Uncharacterized protein (HNRNPUL2) in Canis lupus [F1P8K1]

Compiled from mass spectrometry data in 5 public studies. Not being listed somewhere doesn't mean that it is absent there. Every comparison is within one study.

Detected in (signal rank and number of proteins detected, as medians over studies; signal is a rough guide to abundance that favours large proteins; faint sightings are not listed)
- endothelial colony-forming cells [#440 of 7200 (1 study)]
- SI-6 cells (Canis lupus familiaris with Influenza A virus) [#350 of 1300 (1 study)]
- MDCK cells (Canis lupus familiaris with Influenza A virus) [#380 of 1300 (1 study)]
- mammary tumor [#550 of 2000 (1 study)]

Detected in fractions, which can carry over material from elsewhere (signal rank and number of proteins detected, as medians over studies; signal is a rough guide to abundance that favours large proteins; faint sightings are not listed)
- jejunum, mucus [#640 of 3500 (1 study)]
- duodenum, mucus [#670 of 3300 (1 study)]
- dog uterine stromal cells, extracellular vesicles [#590 of 2200 (1 study)]
- distal colon, mucus [#780 of 3600 (1 study)]
- ileum, mucus [#760 of 3100 (1 study)]